**Homo sapiens TTC5 (Tetratricopeptide repeat protein 5) (entries 1 to 154 of 309)**

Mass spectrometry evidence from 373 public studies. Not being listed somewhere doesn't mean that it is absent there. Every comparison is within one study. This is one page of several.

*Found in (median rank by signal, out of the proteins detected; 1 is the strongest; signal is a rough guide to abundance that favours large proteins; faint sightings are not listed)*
* iPSC-derived midbrain progenitor cells: no. 1100 of 6700 (1 study)
* iPSC-derived dopaminergic neurons: no. 1400 of 8800 (1 study)
* HMy2.C1R cells: no. 1400 of 7700 (1 study)
* Panc-1 cells: no. 1700 of 6600 (2 studies, 1600 to 1800)
* TEX cells: no. 1800 of 6800 (1 study)
* induced neurons: no. 2100 of 6700 (4 studies, 2100 to 3500)
* NALM-6 cells: no. 2400 of 8100 (1 study)
* telencephalic organoids: no. 2100 of 5900 (1 study)
* testis: no. 2100 of 5700 (1 study)
* medulloblastoma tumor: no. 2700 of 8300 (1 study)
* white matter: no. 2200 of 5200 (2 studies, 2000 to 2400)
* iPSC-derived cortical neurons: no. 2300 of 5500 (2 studies, 1600 to 2900)
* iPSC-derived neurons: no. 2600 of 6900 (5 studies, 2100 to 3300)
* Flp-In 293 cells: no. 2700 of 7700 (1 study)
* OCI-Ly1 cells: no. 2800 of 7900 (1 study)
* Flp-In T-REx 293 cells: no. 2900 of 8300 (1 study)
* blood platelets: no. 2100 of 4100 (1 study)
* cortical plate: no. 1700 of 2600 (1 study)
* 1321N1 cells: no. 3400 of 11000 (1 study)
* Burkitt lymphoma tumor: no. 2300 of 4900 (1 study)
* iPSC-derived neural cells: no. 3000 of 8300 (1 study)
* Jurkat cells: no. 2700 of 6500 (14 studies, middle half 2300 to 2900)
* neurons: no. 2500 of 5800 (1 study)
* D283 Med cells: no. 3300 of 9600 (1 study)
* Ramos cells: no. 2800 of 6600 (3 studies, 2500 to 4400)
* frontal lobe: no. 1900 of 3000 (1 study)
* RC-K8 cells: no. 3000 of 7800 (1 study)
* brain organoids (Homo sapiens with Oropouche virus): no. 2500 of 5200 (1 study)
* double-positive cells: no. 2600 of 5800 (1 study)
* cancer cell lines: no. 3000 of 6900 (2 studies, 2200 to 3700)
* Hs 578T cells: no. 2600 of 5500 (1 study)
* iPSC-derived neuronal cells: no. 3200 of 7600 (1 study)
* prefrontal cortex: no. 3400 of 8500 (1 study)
* articular chondrocytes: no. 3100 of 7200 (1 study)
* KM12SM cells: no. 3000 of 6700 (1 study)
* iPSC-derived midbrain dopaminergic neurons: no. 3000 of 6800 (2 studies, 2200 to 3900)
* medulloblastoma: no. 3200 of 7700 (2 studies, 2700 to 3800)
* HEK293T cells: no. 3200 of 7000 (23 studies, middle half 2700 to 3700)
* cerebral organoids: no. 3200 of 6800 (5 studies, 2400 to 3800)
* MAST109 cells: no. 3600 of 8700 (1 study)
* HEK293 cells: no. 3300 of 7200 (25 studies, middle half 2600 to 3900)
* 2-cell embryo: no. 3000 of 6100 (1 study)
* MD55A3 cells: no. 3400 of 7700 (1 study)
* SK-MEL-28 cells: no. 4100 of 11000 (1 study)
* MOLT-4 cells: no. 2900 of 5600 (2 studies, 2800 to 3000)
* bronchoalveolar lavage fluid: no. 2700 of 4600 (1 study)
* neural stem cells: no. 3600 of 8400 (2 studies, 3000 to 4200)
* iPSC-derived retinal pigment epithelium: no. 3500 of 7600 (1 study)
* LNCaP AI cells: no. 3300 of 6700 (1 study)
* lymphoma cell lines: no. 3800 of 9100 (1 study)
* WaGa cells (Homo sapiens with Merkel cell polyomavirus): no. 2600 of 4200 (1 study)
* SK-N-BE(2) cells: no. 3300 of 6800 (2 studies, 3200 to 3400)
* mammary epithelial and breast cancer cell lines: no. 2600 of 4300 (1 study)
* SH-SY5Y cells: no. 3600 of 8000 (10 studies, middle half 3300 to 4300)
* cardiac organoids: no. 3300 of 6600 (1 study)
* platelets: no. 2500 of 3800 (2 studies, 2200 to 2800)
* LS180 cells: no. 4200 of 11000 (1 study)
* A549 cells (Homo sapiens with Influenza A virus): no. 3800 of 8800 (2 studies, 2800 to 4800)
* QBI-293 cells: no. 3400 of 7000 (1 study)
* THP-1 macrophages: no. 3200 of 6300 (2 studies, 3100 to 3400)
* A673 cells: no. 3200 of 6300 (1 study)
* cortical organoids: no. 2900 of 4900 (4 studies, 1900 to 3000)
* THP-1 macrophages (Homo sapiens with Vaccinia virus): no. 3500 of 7200 (1 study)
* mobilized peripheral blood CD34+ cells: no. 3800 of 8300 (1 study)
* HFFF-TERT fibroblasts (Homo sapiens with human cytomegalovirus): no. 3200 of 5800 (1 study)
* BT-474 cells: no. 3200 of 5800 (4 studies, 2400 to 5200)
* KM12C cells: no. 3400 of 6800 (1 study)
* HLE-B3 cells: no. 2800 of 4600 (1 study)
* LPS141 cells: no. 3400 of 6600 (1 study)
* RKO cells: no. 3500 of 7000 (5 studies, 3300 to 3600)
* AML cells: no. 3200 of 5700 (2 studies, 3100 to 3300)
* HAP1 cells: no. 3600 of 7100 (9 studies, middle half 3200 to 3700)
* leukemic stem/progenitor cells: no. 3800 of 7800 (1 study)
* Mast97 cells: no. 4000 of 8700 (1 study)
* THP-1 cells: no. 3300 of 6200 (6 studies, 1200 to 3900)
* prostate cancer cells: no. 4200 of 9600 (1 study)
* neural progenitor cells: no. 3600 of 7300 (3 studies, 2400 to 4400)
* BT-549 cells: no. 3300 of 6100 (2 studies, 2700 to 4000)
* melanoma cells: no. 3700 of 7400 (1 study)
* hippocampal graft (Homo sapiens with Mus musculus): no. 3700 of 7600 (1 study)
* OVCAR-8 cells: no. 3400 of 6300 (2 studies, 2900 to 3900)
* HMC3 cells: no. 3900 of 8200 (1 study)
* Ewing sarcoma cells: no. 3700 of 7300 (1 study)
* MDA-MB-468 cells: no. 3600 of 6700 (3 studies, 3500 to 3600)
* DU145 cells: no. 3400 of 6200 (2 studies, 3400 to 3500)
* KCNR cells: no. 4100 of 8700 (1 study)
* HEL cells: no. 3200 of 5500 (1 study)
* SK-N-BE(2)-C cells: no. 3000 of 4700 (1 study)
* HT-1080 cells: no. 4000 of 8500 (2 studies, 3700 to 4300)
* soleus muscle: no. 3300 of 5800 (1 study)
* pleura: no. 3300 of 5500 (1 study)
* NB1 cells: no. 4000 of 8300 (2 studies, 3400 to 4700)
* SUM159PT cells: no. 3400 of 6000 (2 studies, 3400 to 3500)
* OECM-1 cells: no. 3600 of 6700 (1 study)
* OCI-AML2 cells: no. 3000 of 4400 (1 study)
* K562 cells: no. 3900 of 7700 (8 studies, middle half 3400 to 4900)
* bone marrow mesenchymal stem cells: no. 3300 of 5500 (2 studies, 2700 to 4000)
* MCF-7 cells: no. 3900 of 7400 (11 studies, middle half 3500 to 4500)
* cancer-associated fibroblasts: no. 3600 of 6400 (1 study)
* T47D cells: no. 3200 of 5200 (2 studies, 2800 to 3700)
* LM2 cells: no. 3900 of 7400 (1 study)
* BE(2)-C cells: no. 3900 of 7400 (1 study)
* MDA-MB-231-LM2 cells: no. 3400 of 5600 (1 study)
* SK-BR-3 cells: no. 3400 of 5600 (1 study)
* Huh7 cells: no. 4100 of 8200 (5 studies, 3800 to 4800)
* HL-60 cells: no. 3400 of 5700 (3 studies, 1900 to 3700)
* T-REx-293 cells: no. 3800 of 7100 (2 studies, 2500 to 5100)
* Ewing sarcoma xenograft tumors (Homo sapiens with Mus musculus): no. 3400 of 5600 (1 study)
* embryonic stem cells: no. 4300 of 9000 (3 studies, 4300 to 4500)
* midbrain organoids: no. 3600 of 6300 (1 study)
* osteosarcoma cells: no. 3900 of 7100 (1 study)
* DLD-1 cells: no. 4400 of 9300 (2 studies, 3100 to 5800)
* 22Rv1 cells: no. 3700 of 6300 (4 studies, 2900 to 4100)
* A549 cells: no. 4000 of 7500 (14 studies, middle half 3800 to 4900)
* DAOY cells: no. 3500 of 5900 (2 studies, 3200 to 3900)
* iPSC-derived astrocytes: no. 3800 of 6900 (2 studies, 3200 to 4500)
* A549-ACE2 cells: no. 3700 of 6300 (1 study)
* A549-ACE2 cells (Homo sapiens with Severe acute respiratory syndrome coronavirus 2): no. 3700 of 6300 (1 study)
* giant cell tumor of bone cells: no. 3900 of 7000 (1 study)
* Panc 10.05 cells: no. 3400 of 5500 (1 study)
* hippocampus: no. 3300 of 5000 (2 studies, 3100 to 3500)
* choroid plexus organoids: no. 3700 of 6300 (1 study)
* HCT116 cells: no. 3800 of 6700 (11 studies, middle half 3600 to 4000)
* SET-2 cells: no. 3600 of 5900 (1 study)
* LS174T cells: no. 3600 of 6000 (1 study)
* MV4-11 cells: no. 4300 of 8400 (2 studies, 3600 to 5000)
* TIG-3 cells: no. 3800 of 6700 (1 study)
* GSC456 glioblastoma stem cells: no. 3900 of 7000 (1 study)
* OPM-2 cells: no. 4200 of 8100 (1 study)
* 293T cells (Homo sapiens with Severe acute respiratory syndrome coronavirus 2): no. 4200 of 7600 (1 study)
* 293T cells: no. 4200 of 7600 (1 study)
* MDA-MB-231 cells: no. 3800 of 6300 (8 studies, middle half 3400 to 4300)
* fibroblasts: no. 4000 of 7000 (2 studies, 3800 to 4300)
* A2780 cells: no. 4100 of 7300 (1 study)
* GAMG cells: no. 4100 of 7400 (1 study)
* fibroblasts (Homo sapiens with Human betaherpesvirus 5): no. 4000 of 6900 (1 study)
* U1 cells (Homo sapiens with Human immunodeficiency virus 1): no. 3900 of 6400 (1 study)
* EBC-1 cells: no. 4100 of 7100 (1 study)
* HEK293T cells (Homo sapiens with Severe acute respiratory syndrome coronavirus 2): no. 3500 of 5200 (1 study)
* U2OS cells: no. 4300 of 7600 (7 studies, 3000 to 5300)
* colon cancer cells: no. 3800 of 6100 (1 study)
* Calu-3 cells (Homo sapiens with Severe acute respiratory syndrome coronavirus 2): no. 4300 of 7500 (2 studies, 4000 to 4500)
* blastocyst: no. 3700 of 5800 (1 study)
* LP-1 cells: no. 4400 of 8100 (1 study)
* osteoblasts: no. 4200 of 7100 (1 study)
* A375 cells: no. 4500 of 8000 (4 studies, 3800 to 4800)
* stem cell-derived cerebral organoids: no. 3700 of 5600 (1 study)
* ovarian tumor: no. 4700 of 8900 (1 study)
* HepG2 cells: no. 4500 of 8000 (10 studies, middle half 3600 to 4700)
* NCI-H929 cells: no. 4600 of 8500 (1 study)
* LNCaP cells: no. 4100 of 6600 (3 studies, 3700 to 4500)
* CA1 region of hippocampus: no. 3700 of 5300 (1 study)
* hTERT RPE-1 cells: no. 4500 of 7800 (2 studies, 4400 to 4500)
* fibroblasts (Homo sapiens with Murine respirovirus): no. 4300 of 7300 (1 study)